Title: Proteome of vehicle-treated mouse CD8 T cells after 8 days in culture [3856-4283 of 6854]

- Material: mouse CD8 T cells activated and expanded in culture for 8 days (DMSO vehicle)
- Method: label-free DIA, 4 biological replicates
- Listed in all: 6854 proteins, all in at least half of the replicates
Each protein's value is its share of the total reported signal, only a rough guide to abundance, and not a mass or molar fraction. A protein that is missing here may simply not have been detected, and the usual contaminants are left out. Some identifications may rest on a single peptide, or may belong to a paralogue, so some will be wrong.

symbol,amount (ppm),detected in
Dcxr,15,4/4
Ube4b,15,4/4
Coq3,15,4/4
Gsk3a,15,4/4
Dusp6,15,4/4
Rdh13,15,4/4
Ecd,15,4/4
Eif2s3y,15,3/4
Ptges2,15,4/4
Sc5d,15,4/4
Fam111a,15,4/4
Slc27a4,15,4/4
Maip1,15,4/4
Actr10,15,4/4
Cwc25,15,4/4
Cert1,15,4/4
Q922M7,15,4/4
Arfgef1,15,4/4
Naa20,15,4/4
Pik3r4,15,4/4
Rbm15b,15,4/4
Sdad1,15,4/4
Uqcc5,15,4/4
Taf1,15,4/4
Nacc1,15,4/4
Pip5k1c/Pip5k1a,15,4/4
Atl2,15,4/4
Wbp2,15,4/4
Nt5c3a,15,4/4
Ppp3cc,15,4/4
Golph3,15,4/4
Sgf29,15,4/4
Usp47,15,4/4
Rcn2,15,4/4
Prkcd/Prkcq,15,4/4
Cmss1,15,4/4
Kctd12,15,4/4
Rnf126,15,4/4
Pdcl,15,4/4
Golga3,15,4/4
Ttc23l,15,4/4
Pmvk,15,4/4
Dnajc10,15,4/4
Cep43,15,4/4
Chlsn,15,4/4
Nars2,15,4/4
Morf4l1,15,4/4
Pip4p2,15,4/4
Casp2,15,4/4
Sra1,15,4/4
Katnal1/Katna1,15,4/4
Psmd10,15,4/4
Wdr91,15,4/4
Pmf1,15,4/4
Ckb,15,4/4
Tex30,15,4/4
Nenf,15,4/4
Usp48,15,4/4
Toe1,15,4/4
Actr5,15,4/4
Prune1,15,4/4
Adissp,15,4/4
Ctdp1,15,4/4
Commd9,15,4/4
Gtse1,15,4/4
Brcc3,15,4/4
Ahsa2,15,4/4
Oxsm,15,4/4
Chd8,15,4/4
Gtf2b,15,4/4
Pxk,15,4/4
Rab3gap2,15,4/4
Ascc3,15,4/4
Fto,15,4/4
Itgav,15,4/4
Fam177a1,15,4/4
Galnt6,15,4/4
Ggct,15,4/4
Cdk2ap1,15,4/4
Tor1a,15,4/4
Ddb2,15,4/4
Hps6,15,4/4
Sdf2,15,4/4
Abraxas1,15,4/4
Med20,15,4/4
Icam1,15,4/4
Ndufs4,15,4/4
Uimc1,15,4/4
Ppp4c,15,4/4
Trappc13,15,4/4
Med23,15,4/4
Eea1,14,4/4
Prr11,14,4/4
Csnk1d,14,4/4
Rps6ka4,14,4/4
Ccdc93,14,4/4
Vps52,14,4/4
Agfg2,14,4/4
Pitpnc1,14,4/4
Syf2,14,4/4
Igf2bp2/Igf2bp3,14,4/4
Abhd15,14,4/4
Lpp,14,4/4
Ppp1r12c,14,4/4
Trappc6b,14,4/4
Ciao2a,14,4/4
Cog4,14,4/4
Spag9,14,4/4
Ints9,14,4/4
Tfdp1,14,4/4
Rab3gap1,14,4/4
Pglyrp2,14,4/4
Yipf5,14,4/4
Nhlrc2,14,4/4
Ube2r2,14,3/4
Nol12,14,4/4
Spg21,14,4/4
Myo18a,14,4/4
Uqcc2,14,4/4
Rfk,14,4/4
Arhgap11a,14,4/4
Hgs,14,4/4
Ube2d2,14,4/4
Ccnb1,14,4/4
Dlg1,14,4/4
Ap3d1,14,4/4
Fech,14,4/4
Fastkd3,14,4/4
Tvp23b,14,4/4
Irf4,14,4/4
Nsd1,14,4/4
Hras,14,3/4
Rce1,14,4/4
Orc2,14,4/4
Gphn,14,4/4
Grn,14,4/4
Traf6,14,4/4
Ppm1a,14,4/4
Snip1,14,4/4
Rabgap1,14,4/4
Nop53,14,4/4
Stk38l/Stk38,14,4/4
Msh3,14,4/4
Fibp,14,4/4
Ubl3,14,4/4
Cdc123,14,4/4
Inpp1,14,4/4
Neil3,14,4/4
Arhgef7,14,4/4
Lfng,14,4/4
Tut7,14,4/4
Ankzf1,14,4/4
Rabl3,14,4/4
Ndc80,14,4/4
Gclc,14,4/4
Ubfd1,14,4/4
Cog3,14,4/4
Chuk,14,4/4
Akr1b8,14,3/4
Ska3,14,4/4
Ccdc137,14,4/4
Sumf1,14,4/4
Marchf5,14,4/4
Use1,14,4/4
Map7,14,4/4
Chchd1,14,4/4
Gramd4,14,4/4
Dnase2,14,3/4
Arrdc1,14,4/4
Steep1,14,4/4
Dtd2,14,4/4
Cenpi,14,4/4
Phf10,14,4/4
Nxt1,14,4/4
Tmem230,14,4/4
Hmg20a,14,4/4
mt-Nd3,14,4/4
Ino80b,14,4/4
Pacs2/Pacs1,14,4/4
Cript,14,3/4
Pcmtd2,14,4/4
Fnta,14,4/4
Kif14,14,4/4
Golga2,14,4/4
Dnajc1,14,4/4
Dennd2d,14,4/4
Mtor,14,4/4
Spg11,14,4/4
Med17,14,4/4
Hip1r,14,4/4
Tmem97,14,4/4
Atg5,14,4/4
Rgs3,14,4/4
Sppl2a,14,4/4
Heatr5b,13,4/4
Vps11,13,4/4
Timmdc1,13,4/4
Cln5,13,4/4
Rpusd4,13,4/4
Tut1,13,4/4
Cntrl,13,4/4
Rbmx2,13,4/4
Commd6,13,4/4
Elf4,13,4/4
Ppcs,13,4/4
Fdx2,13,4/4
Tk1,13,4/4
Ssr2,13,3/4
Chd2/Chd1,13,4/4
Pfkm,13,4/4
Rai1,13,4/4
Trmt1,13,4/4
Arid5a,13,4/4
Ptpn9,13,4/4
Ep300/Crebbp,13,4/4
Mafg/Maff/Mafk,13,4/4
Plek,13,4/4
Sdf4,13,4/4
Tmem115,13,4/4
Wac,13,4/4
Ttc7a,13,4/4
Bcs1l,13,4/4
Oard1,13,4/4
Taf2,13,4/4
Cnep1r1,13,4/4
Tdp2,13,4/4
Arap1,13,4/4
Dennd11,13,4/4
Ivns1abp,13,4/4
Fam114a2,13,4/4
Tut4/Tut7,13,4/4
Cradd,13,4/4
Ccr5,13,4/4
Trappc2l,13,4/4
Arfgef2/Arfgef1,13,4/4
Ano6,13,4/4
Parp2,13,4/4
Tent2,13,4/4
Znhit6,13,4/4
Nkg7,13,4/4
Med8,13,4/4
Smap,13,4/4
Jagn1,13,4/4
Slain2,13,4/4
Plekho2,13,4/4
Melk,13,4/4
Dbr1,13,4/4
Kmt2b,13,4/4
Prr14,13,4/4
Crlf2,13,4/4
Fhl3,13,4/4
Tubgcp3,13,4/4
Ddx28,13,4/4
Taf3,13,4/4
Pdpk1,13,4/4
Mnat1,13,4/4
Fbln1,13,4/4
Sorl1,13,4/4
Nqo1,13,4/4
Gpatch11,13,4/4
Cdyl2,13,4/4
Serhl,13,4/4
Pinx1,13,4/4
Exoc2,13,4/4
Paxip1,13,4/4
Mipep,13,4/4
Naa16,13,4/4
Yeats4,13,4/4
Med24,13,4/4
Gtpbp10,13,4/4
Scfd2,13,4/4
Timm8b,13,4/4
Zwint,13,4/4
Terf2ip,13,4/4
Ergic2,13,4/4
Taok2,13,4/4
Mettl13,13,4/4
H2-Q9,13,4/4
Parg,13,4/4
Gle1,13,4/4
Ggt1,13,3/4
Ppp1r9b,13,4/4
Mfn1,13,4/4
Mycbp2,13,4/4
Prpf18,13,4/4
Phactr4,13,4/4
Slc25a32,13,4/4
Orc4,13,4/4
Smg9,13,4/4
Aox3/Xdh,13,4/4
Pip4p1,13,4/4
Tbc1d13,13,4/4
Nrbp1,13,4/4
Vkorc1l1,13,4/4
Slc38a10,13,4/4
Xxylt1,13,4/4
Hs2st1,13,4/4
Cbx8,13,4/4
Pan3,13,4/4
Rfx1,13,4/4
Zbtb7a,13,4/4
Prl7c1,13,4/4
Zcchc9,13,4/4
Pcnt,13,4/4
Cdk12,13,4/4
Slc12a7,13,4/4
Noa1,13,4/4
Chek1,13,4/4
Lrrc57,13,4/4
Grap,13,4/4
Mtmr6,13,4/4
Pik3cg,13,4/4
Mbd1,13,4/4
Ttk,13,4/4
Xaf1,13,4/4
Bloc1s3,13,4/4
Thbs1,12,4/4
Mrpl42,12,4/4
Kdm5c/Kdm5a,12,4/4
Trim27,12,4/4
Tbc1d9b,12,4/4
Ndrg2,12,4/4
Eif4enif1,12,4/4
Trappc2,12,4/4
Mrpl34,12,4/4
Alg2,12,4/4
Abhd10,12,4/4
Phf14,12,4/4
Med15,12,4/4
Med1,12,4/4
Pou2f1,12,4/4
Abcb10,12,4/4
Mef2a,12,4/4
Ckap2l,12,4/4
H2bc3,12,4/4
Kcna3,12,4/4
Timm10,12,4/4
Znf583,12,4/4
Q8C5K5,12,4/4
Elf2,12,4/4
Cux1,12,4/4
Myo6,12,4/4
Nmt2,12,4/4
Gpr68,12,4/4
Bckdha,12,4/4
Ctdnep1,12,4/4
Mrpl20,12,4/4
Pgghg,12,4/4
Slc35f2,12,4/4
Ess2,12,4/4
Commd3,12,4/4
Atf7ip,12,4/4
Tubgcp4,12,4/4
Scyl1,12,4/4
Ipo8,12,4/4
Ppp2r5e,12,4/4
Epsti1,12,4/4
Dsn1,12,4/4
Wdr45,12,4/4
Fhl2,12,4/4
Vps53,12,4/4
Ercc2,12,4/4
Fntb,12,4/4
Aurka,12,4/4
Actn2,12,2/4
Pgs1,12,4/4
Trim65,12,4/4
Foxm1,12,4/4
Nmd3,12,4/4
Yju2,12,4/4
Fancd2,12,4/4
Pnpo,12,4/4
Ptprj,12,4/4
Syne1,12,4/4
Ptpre,12,4/4
Cbll1,12,4/4
Ldah,12,4/4
Ppip5k2,12,4/4
Gimap6,12,4/4
Cebpzos,12,4/4
Mrpl35,12,4/4
Tmem68,12,4/4
Mtrf1l,12,4/4
Pank2,12,4/4
Sdcbp,12,4/4
Ciapin1,12,4/4
Cog7,12,4/4
Ythdf3/Ythdf2,12,4/4
Man2c1,12,4/4
Reps1,12,4/4
Lgals8,12,4/4
Hspa13,12,4/4
Gprin3,12,4/4
Arfgap1,12,4/4
Tyk2,12,4/4
Ccdc61,12,4/4
Eif1ad,12,4/4
Rabgef1,12,4/4
Laptm5,12,4/4
Hdhd2,12,4/4
Pip4k2c,12,4/4
Tnfrsf9,12,4/4
Mtmr1,12,4/4
Dcaf5,12,4/4
Cnot11,12,4/4
Cc2d1a,12,4/4
Ube3c,12,4/4
Taf5,12,4/4
Ints14,12,4/4
Pdp1,12,4/4
Ccnb2,12,4/4
Hdac6,12,4/4
Letmd1,12,4/4
Dyrk1a,12,4/4
Helz2,12,4/4
Znf22,12,4/4
Hikeshi,12,4/4
Mettl2,12,4/4
Cenph,12,4/4
Exoc7,12,4/4
Top3a/Top3b,12,4/4
Sypl1,12,4/4
Tprkb,12,4/4
Vps51,12,4/4
Taf5l,12,4/4
Lancl2,12,4/4
Smyd4,12,4/4
Maea,12,4/4